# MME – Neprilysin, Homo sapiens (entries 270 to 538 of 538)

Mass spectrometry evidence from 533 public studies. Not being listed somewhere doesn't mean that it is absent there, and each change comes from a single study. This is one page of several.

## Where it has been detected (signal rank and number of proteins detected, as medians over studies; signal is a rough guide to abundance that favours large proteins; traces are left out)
interventricular septum [rank 3700 of 5400 (1 study)]
SKOV3-IP1 cells [rank 4000 of 6300 (1 study)]
brain endothelial cells [rank 4700 of 8500 (1 study)]
low-grade serous ovarian carcinoma cell lines [rank 3800 of 5500 (1 study)]
LPS141 cells [rank 4200 of 6600 (1 study)]
1321N1 cells [rank 5400 of 11000 (1 study)]
urothelial cells (Homo sapiens with BK polyomavirus) [rank 4500 of 7500 (1 study)]
iPSC-derived retinal pigment epithelium [rank 4600 of 7600 (1 study)]
aortic endothelial cells [rank 4900 of 8600 (1 study)]
urothelial cells [rank 4600 of 7500 (1 study)]
SW1463 cells [rank 5000 of 8600 (1 study)]
MM.1S cells [rank 4700 of 7600 (2 studies, 3900 to 5500)]
HUVEC [rank 4700 of 7500 (4 studies, 3900 to 5400)]
blood outgrowth endothelial cells [rank 5000 of 8300 (1 study)]
iPSC-derived cardiomyocytes [rank 4400 of 6400 (2 studies, 4300 to 4400)]
renal proximal tubular epithelial cells [rank 4700 of 7500 (1 study)]
breast tumor [rank 4500 of 6700 (1 study)]
HCT116 cells [rank 5700 of 11000 (1 study)]
SU.86.86 cells [rank 5000 of 7900 (1 study)]
renal proximal tubular epithelial cells (Homo sapiens with BK polyomavirus) [rank 4900 of 7500 (1 study)]
IMR-90 cells [rank 4800 of 7500 (1 study)]
microglia [rank 4800 of 7200 (1 study)]
kidney endothelial cells [rank 5300 of 8500 (1 study)]
SK-MEL-147 cells [rank 5300 of 8000 (1 study)]
colorectal tumor [rank 6600 of 10000 (1 study)]

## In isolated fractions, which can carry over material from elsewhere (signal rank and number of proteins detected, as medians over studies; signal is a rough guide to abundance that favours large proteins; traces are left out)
seminal plasma, extracellular vesicles [rank 3 of 2200 (1 study)]
glomerulus, cellular fraction [rank 6 of 2300 (1 study)]
REH cells, cell surface [rank 7 of 2300 (1 study)]
NALM-6 cells, SMA-resistant membranes [rank 4 of 580 (1 study)]
dermal fibroblasts, microfibrils [rank 7 of 270 (1 study)]
TOM-1 cells, cell surface [rank 26 of 2300 (1 study)]
HF-TERT fibroblasts, cell surface (Homo sapiens with human cytomegalovirus) [rank 23 of 1700 (1 study)]
kidney tubulointerstitium, cellular fraction [rank 26 of 2000 (1 study)]
foreskin fibroblasts, nucleus [rank 70 of 4500 (1 study)]
HFFF-TERT fibroblasts, cell surface [rank 46 of 1900 (2 studies, 38 to 54)]
fibroblasts, organelles [rank 100 of 6700 (1 study)]
virions (Human betaherpesvirus 5 with Homo sapiens) [rank 71 of 2800 (1 study)]
B-ALL cell lines, cell surface [rank 39 of 750 (1 study)]
fibroblasts, organelles (Homo sapiens with Murine respirovirus) [rank 120 of 6700 (1 study)]
urine, extracellular vesicles [rank 50 of 1100 (11 studies, middle half 14 to 120)]
YTS-1 cells, extracellular vesicles [rank 31 of 410 (1 study)]
SHEP21N cells, membranes [rank 87 of 3200 (1 study)]
amniotic fluid, extracellular vesicles [rank 95 of 3400 (3 studies, 22 to 200)]
glomerulus, extracellular matrix-enriched fraction [rank 54 of 1100 (1 study)]
LNCaP cells, extracellular vesicles [rank 120 of 3800 (1 study)]
pancreatic stellate cells, cell surface [rank 82 of 1800 (1 study)]
PC-3 cells, extracellular vesicles [rank 170 of 3600 (1 study)]
MRC-5 cells, extracellular vesicles [rank 88 of 830 (1 study)]
dermal fibroblasts, extracellular matrix [rank 120 of 1400 (1 study)]
MCF10A cells, extracellular vesicles [rank 110 of 1300 (2 studies, 86 to 140)]
SUP-B15 cells, cell surface [rank 160 of 2300 (1 study)]
trophectoderm stem cells, extracellular vesicles [rank 160 of 2300 (1 study)]
glioma cells, extracellular vesicles [rank 110 of 980 (1 study)]
adipocytes, mitochondria [rank 160 of 2000 (1 study)]
KOPN-8 cells, cell surface [rank 170 of 2100 (1 study)]
BJAB cells, cell surface [rank 120 of 940 (1 study)]
T24 cells, extracellular matrix [rank 120 of 880 (1 study)]
myoblasts, membranes [rank 240 of 3000 (1 study)]
BV-173 cells, cell surface [rank 220 of 2500 (1 study)]
IMR-90 cells, lysosomes [rank 160 of 1300 (1 study)]
cardiac progenitor cells, extracellular vesicles [rank 150 of 1100 (1 study)]
OVCAR-8 cells, cell surface [rank 180 of 1300 (1 study)]
fibroblasts, nucleus [rank 440 of 6600 (1 study)]
MRC-5 cells, membranes [rank 280 of 2800 (1 study)]
fibroblasts, nucleus (Homo sapiens with Murine respirovirus) [rank 460 of 6600 (1 study)]
REH cells, nucleus [rank 220 of 1400 (1 study)]
metastatic melanoma tissue, extracellular vesicles [rank 490 of 6000 (1 study)]
lung, extracellular vesicles [rank 290 of 1800 (1 study)]
OMM2.5 cells, extracellular vesicles [rank 300 of 1600 (1 study)]
ARPE-19 cells, extracellular vesicles [rank 320 of 1700 (1 study)]
vascular smooth muscle cells, extracellular vesicles [rank 410 of 2300 (2 studies, 160 to 650)]
ARPE-19 cells, early endosomes [rank 430 of 2600 (1 study)]
breast fibroblasts, extracellular vesicles [rank 310 of 1100 (1 study)]
engineered vascular tissue, soluble extract [rank 840 of 8100 (1 study)]
kidney tubulointerstitium, extracellular matrix-enriched fraction [rank 400 of 1500 (1 study)]
engineered vascular tissue, ECM-enriched extract (guanidine) [rank 920 of 7800 (1 study)]
NCI-H358 tumoroids, extracellular matrix extract [rank 530 of 2500 (1 study)]
ARPE-19 cells, late endosomes [rank 590 of 2400 (1 study)]
fibroblasts, mitochondria [rank 590 of 2300 (1 study)]
plasma cells, cell surface [rank 750 of 3500 (1 study)]
H1299 cells, nuclear inclusions [rank 730 of 3300 (1 study)]
foreskin fibroblasts, cytoplasm [rank 1200 of 5900 (1 study)]
iPSC-derived cardiac fibroblast matrix, decellularized extracellular matrix [rank 1600 of 5700 (1 study)]

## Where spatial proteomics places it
plasma membrane [MRC-5 cells, fibroblasts, HFFF2 cells, SGBS adipocytes, SGBS preadipocytes]

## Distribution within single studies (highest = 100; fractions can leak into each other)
pleura cancer cell lines 100, soft tissue cancer cell lines 26, thyroid cancer cells 24, central nervous system cancer cell lines 16, down to stomach cancer cell lines 4
hCMEC/D3 cells plasma membrane 100, hCMEC/D3 cells crude membranes 56, HBMEC/ciB cells plasma membrane 18, HBMEC/ciB cells crude membranes 9
MDA-MB-157 cells 100, HCC38 cells 85, SUM149PT cells 22, HCC1143 cells 18, down to T47D cells 13
HCC1937 cells 100, MDA-MB-468 cells 86, MDA-MB-453 cells 61, MDA-MB-231 cells 44, down to HCC1599 cells 25
foreskin fibroblasts 100, induced pluripotent stem cells 14, embryoid bodies 11
foreskin fibroblasts 100, embryoid bodies 30, embryonic stem cells 28
foreskin fibroblasts 100, embryoid bodies 52, embryonic stem cells 37
REH cells cell surface 100, TOM-1 cells cell surface 23, SUP-B15 cells cell surface 4, KOPN-8 cells cell surface 3, down to EBV B lymphoblastoid cells cell surface 1
MHH-CALL-4 cells 100, COG-LL-355h cells 84, NALM-6 cells 60, NALL-1 cells 60, down to Kasumi-10 cells 4
foreskin fibroblasts 100, 2102Ep cells 5
fractions of trophectoderm stem cells: extracellular vesicles 100, nanovesicles 10, whole 2
RPE1 cells 100, HEK293T cells 5, U2OS cells 4, HCT116 cells 2
HLE cells 100, HLF cells 22, SNU-182 cells 20, SNU-387 cells 8, down to Huh7 cells 1
SK-MEL-2 cells 100, LPS141 cells 82, BLM cells 72, SK-MEL-147 cells 27, down to MCF7 cells 5
SW1990 cells 100, HPAC cells 31, AsPC-1 cells 10
HLE cells 100, HLF cells 21, SNU-182 cells 20, SNU-387 cells 8, down to Huh7 cells 1
GIN31 cells 100, GIN8 cells 19, astrocytes 15
GIN31 cells membranes 100, astrocytes membranes 29, GIN8 cells membranes 27, GIN28 cells membranes 5
fractions of DiFi cells: extracellular vesicles 100, heavy extracellular vesicles 50, non-vesicular fraction 8

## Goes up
6 Gy irradiation (48 h) vs untreated, in PBRM1 knockout cells, in human 1BR3-hTERT immortalized fibroblasts: 1.4x (n=2)
22Rv1 prostate cancer cells vs benign RWPE-1 cells, both in MEM, in human 22Rv1 prostate cancer cells vs human RWPE-1 benign prostate epithelial cells: quantified only in 22Rv1 (n=3)
shRPL3 with RPL3L expression vs parental RPL3-expressing cells, both with doxycycline for 8 days, in human AC16 cardiomyocyte cell line cells: 1.5x (n=3)
SARS-CoV-2 infection vs mock, in primary human brain astrocytes cultured from healthy cortical tissue: 1.8x (n=3)
HIV-1 and SARS-CoV-2 co-infection vs mock, in primary human brain astrocytes cultured from healthy cortical tissue: 1.7x (n=3)
7 days storage vs immediate processing, citrate tube, in large extracellular vesicles isolated from blood plasma of healthy adults: quantified only in Citrate 7 d (n=3)
adipogenic differentiation (14 days) vs undifferentiated, in human bone marrow-derived mesenchymal stromal cells expanded in culture: 9.6x (n=5)
colon tumour vs non-tumour mucosa, in extracellular vesicles isolated from the interstitium of human colon tissue: 2.7x (n=10)
conversion into adipocyte-like cells vs non-converted fibroblasts, in normal human dermal fibroblasts cultured in vitro: 3.5x (n=6)
rosiglitazone vs solvent control, in adipocytes differentiated in culture from stromal vascular fraction cells of human subcutaneous adipose tissue: 3.1x (n=7)
3D bioreactor vs 2D plate culture, supermeres, in conditioned medium of human DiFi colorectal cancer cells: 7.6x (n=3)
embryoid body differentiation vs undifferentiated stem cells, in embryoid bodies differentiated from human HS980 embryonic stem cells vs human HS980 embryonic stem cells: 1.4x (n=3)
doxycycline-induced EWSR1-FLI1 knockdown vs untreated, in human EW-7 Ewing sarcoma cells with doxycycline-inducible EWSR1-FLI1 shRNA: 1.6x (n=3)
14 days on 2D polystyrene vs day 0, in CD34-positive hematopoietic stem cells from mobilized peripheral blood of healthy donors, expanded in vitro: quantified only in 2D polystyrene (n=4)
14 days on 3D PDMS scaffolds vs day 0, in CD34-positive hematopoietic stem cells from mobilized peripheral blood of healthy donors, expanded in vitro: quantified only in 3D PDMS (n=4)
10 µM tebufenpyrad vs DMSO control, 24 h, in differentiated human HepaRG liver cells: 1.6x (n=3)
middle-dose deoxynivalenol vs DMSO vehicle, in differentiated human HepaRG hepatocyte-like cells: 1.6x (n=4)
high-dose deoxynivalenol vs DMSO vehicle, in differentiated human HepaRG hepatocyte-like cells: 2.2x (n=4)
RSL3 vs vehicle (DMSO), in human HT-1080 fibrosarcoma cells: 1.5x (n=3)
replicative senescent vs proliferative, in NP-40-insoluble fraction of human IMR90 lung fibroblasts: 3x (n=4)
replicative senescent vs proliferative, both ATP-supplemented, in NP-40-insoluble fraction of human IMR90 lung fibroblasts: 3.1x (n=4)
replicative senescent vs proliferative, in NP-40-soluble fraction of human IMR90 lung fibroblasts: 2.5x (n=4)
replicative senescent vs proliferative, both ATP-supplemented, in NP-40-soluble fraction of human IMR90 lung fibroblasts: 2.5x (n=4)
replicative senescent vs proliferative, in total lysate of human IMR90 lung fibroblasts: 2.5x (n=4)
DMAG-17 (3 days) vs untreated, in proliferative early-passage human IMR90 lung fibroblasts: 1.9x (n=3)
replicative senescent vs proliferative cells, in human IMR90 lung fibroblasts: 2x (n=4)
replicative senescence vs proliferative cells, in human IMR90 lung fibroblasts: 2.3x (n=4)
replicative senescence vs proliferative, in human IMR90 lung fibroblasts: 2x (n=4)
replicative senescence vs proliferative, both treated with 8 uM Bortezomib for 4 h, in human IMR90 lung fibroblasts: 1.9x (n=4)
ATG12 knockout vs wild type, in day-12 induced neurons derived from human H9 embryonic stem cells: 1.7x (n=3)
day 17 of differentiation vs day 0, in human induced pluripotent stem cells differentiated into keratinocytes in culture: 1.6x (n=5)
basal-out suspension culture vs Matrigel culture, both in differentiation medium for 6 days, in human jejunal enteroids derived from adult stem cells: 29x (n=4)
apical-out suspension culture vs Matrigel culture, both in differentiation medium for 6 days, in human jejunal enteroids derived from adult stem cells: 110x (n=4)
erdafitinib-resistant vs parental, in human JMSU1 bladder cancer cells: 2.8x (n=3)
imatinib-resistant ImR vs parental K562, both drug-free, in human K562 chronic myeloid leukemia cells and their imatinib-resistant derivative ImR: 1.7x (n=4)
50 µM forskolin (24 h) vs ethanol solvent control, in human KGN granulosa tumor cells: 1.6x (n=3)
LNCaP prostate cancer cells vs benign RWPE-1 cells, both in MEM, in human LNCaP prostate cancer cells vs human RWPE-1 benign prostate epithelial cells: quantified only in LNCaP (n=3)
10 nM R1881 vs ethanol vehicle, in human LNCaP cells grown in charcoal-stripped serum medium: 1.9x (n=3)
doxycycline-induced expanded PABPN1 (Ala16) vs vehicle, in cytosolic fraction of human MB135 myoblasts with inducible PABPN1 Ala16: 1.5x (n=3)
long-term estrogen-deprived (LTED) cells in their own estrogen-free medium vs parental cells in normal medium, in human MCF7 breast cancer cells: quantified only in LTED (n=3)
long-term estrogen deprivation vs parental regular medium, in human MCF7 breast cancer cells: 4.4x (n=3)
day 2 vs day 0 of adipogenic induction, no inhibitor, in human mesenchymal stem cells during induced adipogenic differentiation: 2.2x (n=3)
PMA vs untreated, in human MO3.13 oligodendroglial cell line: 1.9x (n=3)
EZH2 inhibitor vs DMSO, in human OCI-Ly7 diffuse large B cell lymphoma cells: 1.6x (n=4)
DOT1L inhibitor plus EZH2 inhibitor vs DMSO, in human OCI-Ly8 diffuse large B cell lymphoma cells: 1.5x (n=4)
MEK inhibitor (72 h) vs DMSO, in human high-grade serous ovarian cancer cells: 2.3x (n=3)
5 uM brequinar (24 h) vs DMSO, in human PaTu-8988T pancreatic cancer cells: 1.3x (n=3)
day 3 vs day 0 of neuronal induction, 3D culture, in human ReNcell neural stem cells differentiated into neurons: 2.1x (n=2)
day 8 vs day 0 of neuronal induction, 3D culture, in human ReNcell neural stem cells differentiated into neurons: 2.8x (n=2)
day 18 vs day 0 of neuronal induction, 3D culture, in human ReNcell neural stem cells differentiated into neurons: 3.5x (n=2)
enlarged cells vs contact-inhibited cells, both in palbociclib for 6 days, in human RPE1 cells arrested in G1 with palbociclib: 2.1x (n=3)
10 µM TBBPA vs DMSO (8 days), in in vitro differentiated human SGBS adipocytes: 1.9x (n=4)
2 days after wounding vs 1 day after wounding, in full-thickness skin biopsies from leg wounds of healthy older adults: 2x (n=14)
7 days after wounding vs 1 day after wounding, in full-thickness skin biopsies from leg wounds of healthy older adults: 1.7x (n=14)
periprosthetic joint infection vs non-infectious arthroplasty failure, in sonicate fluid from arthroplasty components removed at revision surgery from people: 2.6x (n=24)
hypoxia vs normoxia, both at pH 7.4, in human SW1222 colorectal cancer cells: 1.9x (n=3)
SW620 vs SW480 cells, in human SW620 colorectal adenocarcinoma cells vs human SW480 colorectal adenocarcinoma cells: 2.2x (n=3)
GPX1 shRNA knockdown vs non-targeting control shRNA, in human T-5H-FC#1 myxoid liposarcoma model cells transduced with lentiviral shRNA, grown as adherent monolayer cultures: 2.8x (n=3)
TBXT-inhibiting DARPin D4 vs control DARPin E3_5, both with non-targeting sgRNA, in human UM-Chor1 chordoma cells expressing Cas9: 1.7x (n=3)
1 nM R1881 for 14 h vs DMSO, in human VCaP prostate cancer cells after 2 days in hormone-deprived medium: 4x (n=3)
1 nM R1881 for 28 h vs DMSO, in human VCaP prostate cancer cells after 2 days in hormone-deprived medium: 4.4x (n=3)
aging vs control, in human WI-38 fibroblast cells: 2.1x

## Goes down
PTGES3 CRISPRi knockdown vs control sgRNA, in human 22Rv1 prostate cancer cells expressing CRISPRi: 1.8x (n=3)
about 31-33 weeks vs about 20 weeks of gestation, in albumin-depleted amniotic fluid from pregnant women: 1.8x (n=7)
term vs second trimester gestation, in extracellular vesicles isolated from human amniotic fluid: 5.5x (n=6)
3 months after liposomal amphotericin B treatment vs active disease before treatment, in plasma-derived extracellular vesicles from patients with visceral leishmaniasis: 2.5x (n=3, technical repeats)
triple-negative breast tumor vs matched adjacent non-tumor tissue, in surgically resected breast tissue from patients with triple-negative breast cancer: 2.9x (n=9)
ancestral SARS-CoV-2 (3 days) vs UV-inactivated ancestral virus, in human Calu-3 lung adenocarcinoma cells: 1.3x (n=3)
ancestral SARS-CoV-2 (3 days) vs not infected, in human Calu-3 lung adenocarcinoma cells: 1.4x (n=3)
alpha variant SARS-CoV-2 (3 days) vs not infected, in human Calu-3 lung adenocarcinoma cells: 1.5x (n=3)
ancestral SARS-CoV-2 (7 days) vs UV-inactivated ancestral virus, in human Calu-3 lung adenocarcinoma cells: 1.7x (n=3); this study has 2 more such comparisons
differentiated cells vs stem cells, in differentiated epithelial cells of human colon organoids grown in vitro vs stem cells of human colon organoids grown in vitro: 2.1x (n=3)
cortical organoids (IDMA medium) vs undifferentiated iPSCs, in 10-week cortical organoids differentiated from human induced pluripotent stem cells vs human induced pluripotent stem cells (UCLiOO017-A-1 line): quantified only in iPSC (n=3)
Plasmax vs DMEM culture medium, in human CRL-1620 brain cancer cells: 4.1x (n=3)
doxycycline-induced anti-PRSS35 shRNA vs anti-PRSS35 shRNA without doxycycline (DMSO), in extracellular matrix purified from cultured human dermal fibroblasts with inducible shRNA, treated with sorbitol: 2.1x (n=3)
embryoid bodies vs iPSCs, in embryoid bodies differentiated from human hi12 iPSCs vs human hi12 induced pluripotent stem cells: 1.3x (n=3)
serum-free substitute vs fetal bovine serum at seeding, 1 week culture, in 3D spheroids of primary human hepatocytes: 2x (n=4)
HCMV infection (72 h) vs mock, in wild-type cells, in human HFF-1 foreskin fibroblasts: 1.6x (n=4)
ulcer edge vs paired non-involved tissue, in ileal biopsies from patients with Crohn's disease: 2.2x (n=8)
Inflachromene (5 days) vs untreated, in proliferative early-passage human IMR90 lung fibroblasts: 1.9x (n=3)
Ngn2-induced neurons (18 days) vs hiPSCs, in human hiPSC-derived Ngn2-induced neurons vs human hiPSCs: 26x (n=2)
ATG12 knockout vs wild type, in human H9 embryonic stem cell-derived induced neurons at day 20 of differentiation: 1.4x (n=4)
day 7 of neuronal induction vs undifferentiated iPSCs, in human iPSC-derived cells carrying doxycycline-inducible NGN2, cultured feeder-free: quantified only in iPSC (n=3)
day 14 of neuronal induction vs undifferentiated iPSCs, in human iPSC-derived cells carrying doxycycline-inducible NGN2, cultured feeder-free: quantified only in iPSC (n=3)
iPSC 201B7 vs parental dermal fibroblasts, in human induced pluripotent stem cells 201B7 vs human dermal fibroblasts HDF1388 in culture: 9.1x (n=3)
day 60 vs day 5 of maturation, wild type, in human iPSC-derived cardiomyocytes: 6.8x (n=3)
passage 0 vs day 17 of differentiation, in human induced pluripotent stem cells differentiated into keratinocytes in culture: 3.4x (n=5)
day 3 of neuronal differentiation vs undifferentiated iPSCs, in human KOLF2.1J iPSCs differentiated into neurons in culture: 3x (n=5)
day 7 of neuronal differentiation vs undifferentiated iPSCs, in human KOLF2.1J iPSCs differentiated into neurons in culture: 2.3x (n=5)
day 10 of neuronal differentiation vs undifferentiated iPSCs, in human KOLF2.1J iPSCs differentiated into neurons in culture: 2.2x (n=5)
day 14 of neuronal differentiation vs undifferentiated iPSCs, in human KOLF2.1J iPSCs differentiated into neurons in culture: 2.8x (n=5); this study has 2 more such comparisons
day 9 of differentiation vs day 0 iPSCs, in human Ff-I01 iPSCs differentiated into hepatocyte-like cells in 2D culture: 1.7x (n=3)
day 11 of differentiation vs day 0 iPSCs, in human Ff-I01 iPSCs differentiated into hepatocyte-like cells in 2D culture: 4x (n=3)
day 13 of differentiation vs day 0 iPSCs, in human Ff-I01 iPSCs differentiated into hepatocyte-like cells in 2D culture: 6x (n=3)
day 17 of differentiation vs day 0 iPSCs, in human Ff-I01 iPSCs differentiated into hepatocyte-like cells in 2D culture: 4.8x (n=2)
day 21 of differentiation vs day 0 iPSCs, in human Ff-I01 iPSCs differentiated into hepatocyte-like cells in 2D culture: 5.1x (n=3)
chronic BRAF-inhibitor resistant vs parental, both DMSO-treated, in human K029A melanoma cells: 7.2x (n=3)
chromophobe renal cell carcinoma tumour vs adjacent healthy kidney tissue, in adjacent non-tumour kidney tissue from patients with chromophobe renal cell carcinoma: 180x (n=10)
diabetic kidney disease vs non-diseased kidney, in formalin-fixed paraffin-embedded kidney explant tissue from humans: 1.6x (n=5)
differentiation day 3 (72 h) vs proliferating myoblasts (day -1), in immortalized human KM155C25 skeletal muscle satellite cells: 1.4x (n=3)
differentiation day 4 (96 h) vs proliferating myoblasts (day -1), in immortalized human KM155C25 skeletal muscle satellite cells: 1.6x (n=3)
autoimmune hepatitis vs metabolic dysfunction-associated steatotic liver disease, in liver tissue of adults: 1.5x (n=15)
bicalutamide-resistant vs parental, in human LNCaP prostate cancer cells grown in 2D culture: 55x (n=3)
bicalutamide-resistant vs parental, in human LNCaP prostate cancer cells grown as 3D organoids in matrix: 22x (n=4)
lung tumor vs normal tumor-adjacent tissue, in lung tissue of non-small cell lung cancer patients: 3.9x (n=25)
idiopathic pulmonary fibrosis vs non-ILD control, in soluble protein fraction of human lung tissue: 8.1x (n=5)
TGF-β1 vs untreated, in human LX-2 hepatic stellate cell line lysates: 1.8x (n=6)
STARD7 shRNA knockdown vs control shRNA, in human MCF7 breast cancer cells: 1.8x (n=3)
IGF1 supplementation vs none, day 3 of differentiation, in primary human myotubes differentiated in culture from skeletal muscle myoblasts in serum-free medium: 1.6x (n=4)
IGF1 supplementation vs none, day 5 of differentiation, in primary human myotubes differentiated in culture from skeletal muscle myoblasts in serum-free medium: 1.8x (n=4)
IGF1 supplementation vs none, day 7 of differentiation, in primary human myotubes differentiated in culture from skeletal muscle myoblasts in serum-free medium: 1.7x (n=4)
IGF1 supplementation vs none, day 8 of differentiation, in primary human myotubes differentiated in culture from skeletal muscle myoblasts in serum-free medium: 1.7x (n=4); this study has 2 more such comparisons
STAU1 knockdown vs control, in human RD embryonal rhabdomyosarcoma cells: 2.9x (n=3)
palbociclib alone (enlarged) vs palbociclib plus Torin1 for 6 days, in human RPE1 cells arrested in G1 with palbociclib: 2.2x (n=3)
primary ciliary dyskinesia vs cystic fibrosis before therapy, in sputum of adults and adolescents: 1.6x (n=29)
CKD stage 5 vs healthy controls, in urine of adult people: 12x (n=6)
CKD stage 5 vs CKD stage 1, in urine of adult people: 10x (n=9)
recipients 4 weeks after transplantation vs donors before transplantation, in urine of people in living kidney transplantation: 2.8x (n=23)

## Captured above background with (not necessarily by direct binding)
mycBirA*-Rab11a vs mycBirA* alone, in streptavidin pull-downs from human A2780 ovarian cancer cells expressing mycBirA*: quantified only in Rab11a (n=4)
mycBirA*-Rab25 vs mycBirA* alone, in streptavidin pull-downs from human A2780 ovarian cancer cells expressing mycBirA*: quantified only in Rab25 (n=4)
extracellular vesicles vs conditioned medium, in extracellular vesicles from primary human adipose-derived stem/stromal cells cultured in serum-free medium vs conditioned medium of primary human adipose-derived stem/stromal cells cultured in serum-free medium: quantified only in ASC vesicles (n=3)
biotin-labelled surface pull-down vs no-biotin control, in surface-biotinylated proteins from immortalized human astrocyte cell line: quantified only in Astro biotin (n=3)
anti-PD-L1 proximity biotinylation pull-down vs IgG1 isotype control, in streptavidin pull-downs of surface proximity-biotinylated proteins from human BLM melanoma cells: 5.4x (n=3)
extracellular vesicles vs conditioned medium, in extracellular vesicles from primary human dermal fibroblasts cultured in serum-free medium vs conditioned medium of primary human dermal fibroblasts cultured in serum-free medium: quantified only in DF vesicles (n=3)
anti-AAK1 IP from wild-type vs AAK1 knockout cells, in anti-AAK1 immunoprecipitates from human hTERT RPE1 cells: 8.6x (n=4)
miniTurbo-mCherry-p62 proximity labelling vs mCherry-p62 without miniTurbo, in streptavidin pull-downs of biotinylated proteins from human RPE1 cells stably expressing mCherry-p62: 2.8x (n=4)
surface-biotinylated capture vs control capture, normoxia, in streptavidin pull-downs from human U87MG glioma cells: quantified only in Surface normoxia (n=3)
surface-biotinylated capture vs control capture, hypoxia, in streptavidin pull-downs from human U87MG glioma cells: quantified only in Surface hypoxia (n=3)
endocytosed biotinylated capture vs control capture, normoxia, in streptavidin pull-downs from human U87MG glioma cells: quantified only in Endocytosed normoxia (n=3)
endocytosed biotinylated capture vs control capture, hypoxia, in streptavidin pull-downs from human U87MG glioma cells: quantified only in Endocytosed hypoxia (n=3)

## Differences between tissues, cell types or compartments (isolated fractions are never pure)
embryonal carcinoma cells vs foreskin fibroblasts, in Homo sapiens: 19x lower (n=3)
adipocyte-fraction EVs vs stromal vascular fraction EVs, in Homo sapiens extracellular vesicles: 3.2x higher (n=11)
primary adipocytes vs stromal vascular fraction, in Homo sapiens: 1.8x higher (n=7)
P1 subpopulation vs unfractionated bulk sEVs, in Homo sapiens cardiac progenitor cells extracellular vesicles: 2.8x higher (n=4)
P1 vs P2 subpopulation, in small extracellular vesicles from human cardiac progenitor cell cultures, SEC-separated: 3x higher (n=4)
P3 vs P2 subpopulation, in small extracellular vesicles from human cardiac progenitor cell cultures, SEC-separated: 2x lower (n=4)
cultured fibroblasts vs cultured keratinocytes, in Homo sapiens: quantified only in fibroblasts (n=5)
exomeres vs extracellular vesicle pellet, 2D culture, in conditioned medium of human DiFi colorectal cancer cells: 21x lower (n=3)
supermeres vs extracellular vesicle pellet, 2D culture, in conditioned medium of human DiFi colorectal cancer cells: 24x lower (n=3)
exomeres vs extracellular vesicle pellet, 3D culture, in conditioned medium of human DiFi colorectal cancer cells: 3.6x lower (n=3)
supermeres vs extracellular vesicle pellet, 3D culture, in conditioned medium of human DiFi colorectal cancer cells: 2.6x lower (n=3)
non-vesicular fraction vs small EVs, in conditioned medium of human DiFi colorectal cancer cells grown in a 3D hollow-fiber bioreactor: 32x lower (n=4)
embryonic stem cells vs foreskin fibroblasts, in Homo sapiens: quantified only in Fibroblasts (n=3)
fibroblasts vs embryonic stem cells, in Homo sapiens: 1.8x higher (n=3)
fibroblasts vs iPSCs, in Homo sapiens: 7.2x higher (n=3)
foreskin fibroblasts vs H9 embryonic stem cells, in Homo sapiens: 3.6x higher (n=3)
foreskin fibroblasts vs HS980 embryonic stem cells, in Homo sapiens: 2.7x higher (n=3)
nuclear vs cytoplasmic fraction, mock-infected, in Homo sapiens foreskin fibroblasts: 25x higher (n=3)
plasma membrane vs crude membrane in HBMEC/ciB cells, in Homo sapiens HBMEC/ciB cells: 1.8x higher (n=3)
HBMEC/ciB vs hCMEC/D3 plasma membrane, in Homo sapiens plasma membrane: 5.4x lower (n=3)
plasma membrane vs crude membrane in hCMEC/D3 cells, in Homo sapiens hCMEC/D3 cells: 1.7x higher (n=3)
HLE cells vs PH5CH hepatocytes, in Homo sapiens: quantified only in HLE (n=3)
HUVECs vs iPSCs, in Homo sapiens: 2.5x lower (n=3)
small extracellular vesicles vs cell lysate, in human SW620 colorectal cancer cells: quantified only in SW620 sEV (n=3)
large extracellular vesicles vs cell lysate, in human SW620 colorectal cancer cells: quantified only in SW620 lEV (n=3)
small membrane-bound remnants vs cell lysate, in human SW620 colorectal cancer cells: quantified only in SW620 sMB-R (n=3)
extracellular vesicles vs whole cell lysate, in Homo sapiens trophectoderm stem cells: 61x higher (n=6)
visceral vs subcutaneous adipose tissue, in Homo sapiens: 2x lower (n=32)

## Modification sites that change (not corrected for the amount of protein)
K745 acetylation (P08473): HDAC3 knockout with catalytically inactive HDAC3 vs wild type, in human HAP1 cells: 1.6x lower (n=3)
S6 phosphorylation (P08473): 10% serum (10 min) vs untreated, in human ML-1 cells: 1.9x lower (n=4)
S6 phosphorylation (P08473): 2 µM rosiglitazone vs solvent control, in differentiated human SGBS adipocytes at day 12: 2x higher (n=4)
S6 phosphorylation (P08473): differentiated adipocytes (solvent) vs preadipocytes, in differentiated human SGBS adipocytes at day 12 vs human SGBS preadipocytes: 3.1x higher (n=4)
S713 phosphorylation (P08473): SCF (8 min) vs untreated, in human skin-derived mast cells cultured from skin: 2.8x lower (n=3)
S713 phosphorylation (P08473): SCF (30 min) vs untreated, in human skin-derived mast cells cultured from skin: 3.3x lower (n=3)
S713 phosphorylation (P08473): SCF (8 min) vs untreated, in human skin-derived mast cells cultured from foreskin tissue: 2.8x lower (n=3)
S713 phosphorylation (P08473): SCF (30 min) vs untreated, in human skin-derived mast cells cultured from foreskin tissue: 3.3x lower (n=3)